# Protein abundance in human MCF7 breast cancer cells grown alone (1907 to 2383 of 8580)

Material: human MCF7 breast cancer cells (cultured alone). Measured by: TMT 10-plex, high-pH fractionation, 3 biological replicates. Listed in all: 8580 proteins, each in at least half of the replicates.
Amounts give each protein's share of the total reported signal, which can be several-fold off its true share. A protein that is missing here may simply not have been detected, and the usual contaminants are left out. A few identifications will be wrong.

- NDUFB10 [O96000]  0.013%
- ZYX [Q15942]  0.013%
- TRIO [O75962]  0.013%
- CD2BP2 [O95400]  0.013%
- CDK4 [P11802]  0.013%
- AK1 [Q5T9B7]  0.013%
- BICD2 [Q8TD16]  0.013%
- GOPC [Q9HD26]  0.013%
- CDC23 [Q9UJX2]  0.013%
- ATXN10 [Q9UBB4]  0.013%
- ABR [Q12979]  0.013%
- ACAA2 [P42765]  0.013%
- TCEA1 [P23193]  0.013%
- PDIA5 [Q14554]  0.013%
- CPSF2 [Q9P2I0]  0.013%
- SUPV3L1 [Q8IYB8]  0.013%
- TEX10 [Q9NXF1]  0.013%
- COPZ1 [F8VVA7]  0.013%
- CTAGE5 [G3V599]  0.013%
- NSA2 [O95478]  0.013%
- CDC42BPG [Q6DT37]  0.013%
- CAPZA2 [P47755]  0.013%
- FIS1 [Q9Y3D6]  0.013%
- CRYZ [Q08257]  0.013%
- SRCAP [Q6ZRS2]  0.013%
- PBDC1 [Q9BVG4]  0.013%
- ACADM [Q5T4U5]  0.013%
- RRP7A [Q9Y3A4]  0.013%
- CETN2 [P41208]  0.013%
- COPE [O14579]  0.013%
- RFC5 [P40937]  0.013%
- KPNA3 [O00505]  0.013%
- FASTKD2 [Q9NYY8]  0.013%
- TUBGCP2 [Q9BSJ2]  0.013%
- STK3 [Q13188]  0.013%
- DBNL [Q9UJU6]  0.013%
- WNK1 [Q9H4A3]  0.013%
- PRPS1 [P60891]  0.013%
- MRPL1 [Q9BYD6]  0.013%
- PSMD8 [P48556]  0.013%
- TUBA4A [P68366]  0.013%
- COPS5 [Q92905]  0.013%
- PDCD10 [Q9BUL8]  0.013%
- PLOD2 [O00469]  0.013%
- SRSF3 [P84103]  0.013%
- BCAS2 [O75934]  0.013%
- NPEPL1 [Q8NDH3]  0.013%
- PDXK [O00764]  0.013%
- MRPL11 [Q9Y3B7]  0.013%
- TASOR2 [Q5VWN6]  0.013%
- FAHD1 [Q6P587]  0.013%
- GGCT [O75223]  0.013%
- PDHX [O00330]  0.013%
- NHP2L1 [B1AHD1]  0.013%
- NAXE [Q8NCW5]  0.013%
- JPT2 [Q9H910]  0.013%
- MADD [Q8WXG6]  0.013%
- PRORP [O15091]  0.013%
- ARID2 [Q68CP9]  0.013%
- GTF2F2 [P13984]  0.013%
- EPB41L1 [Q9H4G0]  0.013%
- ELOA [Q14241]  0.013%
- PKN2 [Q16513]  0.013%
- SDHB [P21912]  0.013%
- RPL27A [P46776]  0.013%
- HERC4 [Q5GLZ8]  0.013%
- ASH2L [Q9UBL3]  0.013%
- MSH3 [P20585]  0.013%
- OSBPL9 [Q96SU4]  0.013%
- TM9SF4 [Q92544]  0.013%
- DPYSL2 [Q16555]  0.013%
- AP2A2 [O94973]  0.013%
- ANKFY1 [Q9P2R3]  0.013%
- SMARCB1 [Q12824]  0.013%
- AAMP [C9JEH3]  0.013%
- SRI [P30626]  0.013%
- ABHD10 [Q9NUJ1]  0.013%
- RPL7L1 [Q6DKI1]  0.013%
- CAPNS1 [P04632]  0.013%
- SUCLG1 [P53597]  0.013%
- ADI1 [Q9BV57]  0.013%
- MACROH2A2 [Q9P0M6]  0.013%
- AKAP8 [O43823]  0.013%
- METTL3 [Q86U44]  0.013%
- GFRA1 [P56159]  0.013%
- MPP7 [Q5T2T1]  0.013%
- CASK [O14936]  0.013%
- ALDH1B1 [P30837]  0.013%
- TIPRL [O75663]  0.013%
- TELO2 [Q9Y4R8]  0.013%
- PPP1R13L [Q8WUF5]  0.013%
- AKR7A2 [O43488]  0.013%
- DLG1 [Q12959]  0.013%
- M6PR [P20645]  0.013%
- SULT2B1 [O00204]  0.013%
- SOD2 [P04179]  0.013%
- CSNK2B [Q5SRQ6]  0.013%
- MYDGF [Q969H8]  0.013%
- PITPNA [Q00169]  0.013%
- NAP1L4 [Q99733]  0.013%
- UCHL5 [Q9Y5K5]  0.013%
- ANO10 [Q9NW15]  0.013%
- CHMP4B [Q9H444]  0.013%
- RNMT [O43148]  0.013%
- PDLIM7 [Q9NR12]  0.013%
- RBM17 [Q96I25]  0.013%
- MAVS [Q7Z434]  0.013%
- CELF1 [G5EA30]  0.012%
- UBE2K [P61086]  0.012%
- THOC1 [A0A087WWS1]  0.012%
- LRSAM1 [Q6UWE0]  0.012%
- GSK3B [P49841]  0.012%
- PACSIN3 [Q9UKS6]  0.012%
- NSFL1C [Q9UNZ2]  0.012%
- BAG5 [Q9UL15]  0.012%
- RPF2 [Q9H7B2]  0.012%
- CANT1 [Q8WVQ1]  0.012%
- YKT6 [O15498]  0.012%
- CTPS2 [Q9NRF8]  0.012%
- TRIM24 [O15164]  0.012%
- CAMSAP2 [Q08AD1]  0.012%
- P4HA2 [O15460]  0.012%
- GNS [P15586]  0.012%
- ARPC3 [O15145]  0.012%
- SLC39A6 [Q13433]  0.012%
- MRPL39 [Q9NYK5]  0.012%
- MGA [Q8IWI9]  0.012%
- GAA [P10253]  0.012%
- MECP2 [A0A087WXF0]  0.012%
- FKBP9 [O95302]  0.012%
- URB2 [Q14146]  0.012%
- MCMBP [Q9BTE3]  0.012%
- BAIAP2 [Q9UQB8]  0.012%
- BCAT2 [O15382]  0.012%
- LGALS3BP [Q08380]  0.012%
- FDFT1 [P37268]  0.012%
- NCAPH [Q15003]  0.012%
- SH3GLB2 [B7ZC38]  0.012%
- DHFR [P00374]  0.012%
- RPS21 [P63220]  0.012%
- CMAS [Q8NFW8]  0.012%
- H3C1 [P68431]  0.012%
- EXOC6 [Q8TAG9]  0.012%
- HELLS [Q9NRZ9]  0.012%
- MMS19 [Q96T76]  0.012%
- INTS4 [Q96HW7]  0.012%
- RFC2 [P35250]  0.012%
- COX6B1 [P14854]  0.012%
- SRBD1 [Q8N5C6]  0.012%
- PPAN [Q9NQ55]  0.012%
- PPIH [O43447]  0.012%
- CDK12 [Q9NYV4]  0.012%
- TFIP11 [Q9UBB9]  0.012%
- MAN1B1 [Q9UKM7]  0.012%
- IRF2BPL [Q9H1B7]  0.012%
- CERS2 [Q96G23]  0.012%
- DNMBP [Q6XZF7]  0.012%
- RAPH1 [Q70E73]  0.012%
- CDC40 [O60508]  0.012%
- ASL [P04424]  0.012%
- WDR11 [Q9BZH6]  0.012%
- VAMP7 [P51809]  0.012%
- NUP50 [Q9UKX7]  0.012%
- PPM1A [P35813]  0.012%
- GPATCH4 [Q5T3I0]  0.012%
- CHD3 [Q12873]  0.012%
- RACGAP1 [Q9H0H5]  0.012%
- DDX50 [Q9BQ39]  0.012%
- CMPK1 [P30085]  0.012%
- SSR1 [P43307]  0.012%
- MAP7 [Q14244]  0.012%
- CALCOCO2 [Q13137]  0.012%
- NAA50 [Q9GZZ1]  0.012%
- RPL36 [Q9Y3U8]  0.012%
- PBK [Q96KB5]  0.012%
- PAK4 [O96013]  0.012%
- CYP51A1 [Q16850]  0.012%
- TDRKH [F6TB26]  0.012%
- AGRN [O00468]  0.012%
- GTF2F1 [P35269]  0.012%
- RPS28 [P62857]  0.012%
- PPP4R2 [Q9NY27]  0.012%
- BRAT1 [Q6PJG6]  0.012%
- SNRPD3 [P62318]  0.012%
- GTF3C5 [Q9Y5Q8]  0.012%
- AP1M1 [Q9BXS5]  0.012%
- DENR [O43583]  0.012%
- NCDN [Q9UBB6]  0.012%
- CYC1 [P08574]  0.012%
- PFDN4 [Q9NQP4]  0.012%
- PDPR [Q8NCN5]  0.012%
- AMPD2 [Q01433]  0.012%
- BROX [Q5VW32]  0.012%
- ACBD3 [Q9H3P7]  0.012%
- RPRD1B [Q9NQG5]  0.012%
- CHD2 [O14647]  0.012%
- S100A10 [P60903]  0.012%
- TH1L [H0UI80]  0.012%
- THNSL1 [Q8IYQ7]  0.012%
- BCAP29 [Q9UHQ4]  0.012%
- SPRYD4 [Q8WW59]  0.012%
- FAM162A [Q96A26]  0.012%
- RAF1 [P04049]  0.012%
- LEMD3 [Q9Y2U8]  0.012%
- ZFYVE16 [Q7Z3T8]  0.012%
- HNRPLL [D6W592]  0.012%
- CSNK1D [H7BYT1]  0.012%
- KIF20B [Q96Q89]  0.012%
- INTS6 [Q9UL03]  0.012%
- SLC7A5 [Q01650]  0.012%
- PBXIP1 [Q96AQ6]  0.012%
- ALDH2 [P05091]  0.012%
- EIF2B4 [Q9UI10]  0.012%
- WIZ [M0QXA7]  0.012%
- CTBP1 [Q13363]  0.012%
- CD47 [Q08722]  0.012%
- EMC2 [Q15006]  0.012%
- MED1 [Q15648]  0.012%
- STAG1 [Q8WVM7]  0.012%
- CNN3 [Q15417]  0.012%
- SNRNP40 [Q96DI7]  0.012%
- MIPEP [Q99797]  0.012%
- INTS10 [Q9NVR2]  0.012%
- PPP6C [O00743]  0.012%
- MTPAP [Q9NVV4]  0.012%
- CRABP1 [P29762]  0.012%
- ERLEC1 [Q96DZ1]  0.012%
- PARP9 [Q8IXQ6]  0.012%
- PUM1 [Q5T1Z8]  0.012%
- AP2S1 [M0QYZ2]  0.012%
- USP24 [Q9UPU5]  0.012%
- SCD [O00767]  0.012%
- ATAD2B [Q9ULI0]  0.012%
- GET3 [O43681]  0.012%
- ERCC3 [P19447]  0.012%
- HAT1 [O14929]  0.012%
- CWC22 [Q9HCG8]  0.012%
- NES [P48681]  0.012%
- ILVBL [A1L0T0]  0.012%
- LACTB [P83111]  0.012%
- SPINT1 [O43278]  0.012%
- THOC5 [Q13769]  0.012%
- STK38 [Q15208]  0.012%
- NDUFB5 [H0Y886]  0.012%
- DNTTIP2 [Q5QJE6]  0.012%
- PPP1R9B [Q96SB3]  0.012%
- COIL [P38432]  0.012%
- LUZP1 [Q86V48]  0.012%
- MRPS5 [P82675]  0.011%
- TRMT5 [Q32P41]  0.011%
- GRWD1 [Q9BQ67]  0.011%
- GNPNAT1 [Q96EK6]  0.011%
- STAMBP [O95630]  0.011%
- PSMB2 [P49721]  0.011%
- MFN2 [O95140]  0.011%
- ATG3 [Q9NT62]  0.011%
- RPP30 [P78346]  0.011%
- PDCD5 [O14737]  0.011%
- BTAF1 [O14981]  0.011%
- PTPRK [E9PGC5]  0.011%
- NELFA [Q9H3P2]  0.011%
- PTK2 [E7ESA6]  0.011%
- TWF2 [Q6IBS0]  0.011%
- PYCR1 [P32322]  0.011%
- USP36 [Q9P275]  0.011%
- PTMS [P20962]  0.011%
- IMPDH1 [P20839]  0.011%
- ACAP2 [Q15057]  0.011%
- PRIM2 [P49643]  0.011%
- POLR3A [O14802]  0.011%
- HELZ [J3QS41]  0.011%
- ITPR2 [Q14571]  0.011%
- RABL6 [Q3YEC7]  0.011%
- LEMD2 [Q8NC56]  0.011%
- NDUFS3 [O75489]  0.011%
- BUD31 [P41223]  0.011%
- S100A8 [P05109]  0.011%
- MRPL44 [Q9H9J2]  0.011%
- RHPN2 [Q8IUC4]  0.011%
- PYM1 [Q9BRP8]  0.011%
- YTHDF1 [Q9BYJ9]  0.011%
- ADAM10 [O14672]  0.011%
- MARCKSL1 [P49006]  0.011%
- EPHB4 [P54760]  0.011%
- PPIE [Q9UNP9]  0.011%
- SEPTIN8 [Q92599]  0.011%
- HSPBP1 [Q9NZL4]  0.011%
- OGFR [Q9NZT2]  0.011%
- ARHGEF16 [Q5VV41]  0.011%
- MRPS23 [Q9Y3D9]  0.011%
- TBCB [Q99426]  0.011%
- CEP170 [Q5SW79]  0.011%
- UBQLN1 [Q9UMX0]  0.011%
- CSTF2T [Q9H0L4]  0.011%
- RMND1 [Q9NWS8]  0.011%
- SURF6 [O75683]  0.011%
- SETD2 [Q9BYW2]  0.011%
- BLMH [Q13867]  0.011%
- DHX40 [Q8IX18]  0.011%
- THUMPD3 [Q9BV44]  0.011%
- REXO4 [Q9GZR2]  0.011%
- CYRIB [Q9NUQ9]  0.011%
- ENSA [Q5T5H1]  0.011%
- GFUS [Q13630]  0.011%
- BDH1 [Q02338]  0.011%
- RAB13 [P51153]  0.011%
- XPO4 [F2Z2X4]  0.011%
- METAP1 [P53582]  0.011%
- NDUFV3 [P56181]  0.011%
- DMAP1 [Q9NPF5]  0.011%
- TOR1A [O14656]  0.011%
- CHID1 [Q9BWS9]  0.011%
- GNPDA1 [P46926]  0.011%
- PIEZO1 [Q92508]  0.011%
- ZNF598 [Q86UK7]  0.011%
- GOLPH3 [Q9H4A6]  0.011%
- CHLSN [Q9BRJ6]  0.011%
- SGTA [O43765]  0.011%
- MBOAT7 [Q96N66]  0.011%
- MTPN [P58546]  0.011%
- RCL1 [Q9Y2P8]  0.011%
- EPS8 [Q12929]  0.011%
- SPINT2 [O43291]  0.011%
- GSTZ1 [G3V4T6]  0.011%
- EMC3 [Q9P0I2]  0.011%
- HCCS [P53701]  0.011%
- CNBP [P62633]  0.011%
- AGPS [O00116]  0.011%
- QNG1 [Q5T6V5]  0.011%
- TBC1D15 [Q8TC07]  0.011%
- PFDN5 [Q99471]  0.011%
- POLE [Q07864]  0.011%
- GCLC [P48506]  0.011%
- RETSAT [Q6NUM9]  0.011%
- EMG1 [Q92979]  0.011%
- POLG [P54098]  0.011%
- KIF22 [Q14807]  0.011%
- BLVRB [P30043]  0.011%
- USP34 [Q70CQ2]  0.011%
- KPNA1 [P52294]  0.011%
- NAPG [Q99747]  0.011%
- ATP6V0A1 [Q93050]  0.011%
- CAMSAP3 [Q9P1Y5]  0.011%
- CD63 [P08962]  0.011%
- BCAR1 [P56945]  0.011%
- TRUB1 [Q8WWH5]  0.011%
- SPAG5 [Q96R06]  0.011%
- PANK4 [Q9NVE7]  0.011%
- PARD3 [Q5VWV2]  0.011%
- CD44 [P16070]  0.011%
- KMT2A [Q03164]  0.011%
- UTP3 [Q9NQZ2]  0.011%
- SMC6 [Q96SB8]  0.011%
- LAMA5 [O15230]  0.011%
- FSCN1 [Q16658]  0.011%
- CPNE1 [B0QZ18]  0.011%
- HSPA14 [Q0VDF9]  0.011%
- LBR [Q14739]  0.011%
- LPCAT1 [Q8NF37]  0.011%
- PFN2 [G5E9Q6]  0.011%
- OXR1 [Q8N573]  0.011%
- THADA [Q6YHU6]  0.011%
- CARMIL1 [Q5VZK9]  0.011%
- EXOSC9 [Q06265]  0.011%
- ILK [Q13418]  0.011%
- EIF4ENIF1 [Q9NRA8]  0.011%
- RECQL5 [O94762]  0.011%
- ARHGEF2 [V9GYM8]  0.011%
- TNPO2 [O14787]  0.011%
- PCM1 [Q15154]  0.011%
- NDUFA4 [O00483]  0.011%
- TFG [Q92734]  0.011%
- MED23 [Q5JWT2]  0.011%
- PSMB4 [P28070]  0.011%
- SUN1 [O94901]  0.011%
- SREK1 [Q8WXA9]  0.011%
- CAMSAP1 [Q5T5Y3]  0.011%
- SETDB1 [Q15047]  0.011%
- CELSR2 [Q9HCU4]  0.011%
- DHX8 [Q14562]  0.011%
- EXOC8 [Q8IYI6]  0.011%
- EXD2 [Q9NVH0]  0.011%
- SARS2 [M0QWZ7]  0.011%
- NELFE [P18615]  0.011%
- ARPC5 [O15511]  0.011%
- DDAH1 [O94760]  0.011%
- FXR2 [P51116]  0.011%
- ORC4 [O43929]  0.011%
- HMBS [P08397]  0.011%
- AP1S1 [P61966]  0.011%
- VPS18 [Q9P253]  0.011%
- LAMP2 [P13473]  0.011%
- UNG [P13051]  0.011%
- DDX51 [Q8N8A6]  0.011%
- ZNF687 [Q8N1G0]  0.011%
- SEH1L [Q96EE3]  0.011%
- NUP62 [P37198]  0.011%
- CPD [O75976]  0.011%
- ARHGAP5 [Q13017]  0.011%
- BRWD1 [Q9NSI6]  0.011%
- ACOT9 [Q9Y305]  0.011%
- AFG2A [Q8NB90]  0.011%
- NHLRC2 [Q8NBF2]  0.011%
- HIBADH [P31937]  0.011%
- KIF2C [Q99661]  0.011%
- PIP4K2A [P48426]  0.011%
- ATG7 [O95352]  0.011%
- U2AF1 [Q01081]  0.011%
- DPF2 [J3KMZ8]  0.011%
- DLGAP5 [Q15398]  0.011%
- RNGTT [O60942]  0.011%
- RPL29 [P47914]  0.011%
- PHF14 [O94880]  0.011%
- MRTFB [Q9ULH7]  0.011%
- PCNP [Q8WW12]  0.011%
- ARIH1 [Q9Y4X5]  0.011%
- CAPG [P40121]  0.011%
- EXOC3 [O60645]  0.011%
- ITSN2 [Q9NZM3]  0.011%
- XPC [Q01831]  0.01%
- LMO7 [Q8WWI1]  0.01%
- NFKB1 [P19838]  0.01%
- POTEJ [P0CG39]  0.01%
- TCF25 [Q9BQ70]  0.01%
- UBQLN4 [Q9NRR5]  0.01%
- TACC3 [Q9Y6A5]  0.01%
- TXNL1 [O43396]  0.01%
- PHF2 [O75151]  0.01%
- DIP2A [Q14689]  0.01%
- FKBP10 [Q96AY3]  0.01%
- CCDC93 [Q567U6]  0.01%
- OCIAD1 [Q9NX40]  0.01%
- ZNF622 [Q969S3]  0.01%
- DPP9 [Q86TI2]  0.01%
- GPX4 [A0A087WT12]  0.01%
- XRN1 [Q8IZH2]  0.01%
- SWAP70 [Q9UH65]  0.01%
- DCTPP1 [Q9H773]  0.01%
- TAOK2 [Q9UL54]  0.01%
- VPS29 [F8VXU5]  0.01%
- IRF2BP1 [Q8IU81]  0.01%
- MEPCE [Q7L2J0]  0.01%
- NUDCD3 [Q8IVD9]  0.01%
- PPWD1 [Q96BP3]  0.01%
- FHIP2A [Q5W0V3]  0.01%
- SHCBP1 [Q8NEM2]  0.01%
- HOOK2 [Q96ED9]  0.01%
- DDX31 [Q9H8H2]  0.01%
- CTSA [X6R8A1]  0.01%
- MRPL3 [E7ETU7]  0.01%
- GTF3C2 [Q8WUA4]  0.01%
- RAP2B [P61225]  0.01%
- USP48 [Q86UV5]  0.01%
- ERCC2 [P18074]  0.01%
- MT-CO2 [P00403]  0.01%
- KIFC1 [Q9BW19]  0.01%
- SNRPD1 [P62314]  0.01%
- GRK2 [P25098]  0.01%
- POLR1E [Q9GZS1]  0.01%
- AARS2 [Q5JTZ9]  0.01%
- CMBL [Q96DG6]  0.01%
- SPECC1 [Q5M775]  0.01%
- MARK2 [Q7KZI7]  0.01%
- GPATCH8 [Q9UKJ3]  0.01%
- ARPC1A [Q92747]  0.01%
- PEPD [P12955]  0.01%
- ARID4B [Q4LE39]  0.01%
- RIC8A [Q9NPQ8]  0.01%
- ZNFX1 [Q9P2E3]  0.01%
- AHNAK2 [Q8IVF2]  0.01%
- TRAPPC3 [O43617]  0.01%
- NAA35 [Q5VZE5]  0.01%
- SMARCAD1 [Q9H4L7]  0.01%
- RRP9 [O43818]  0.01%
- ABHD11 [Q8NFV4]  0.01%
- ARHGAP12 [Q8IWW6]  0.01%
- CA12 [O43570]  0.01%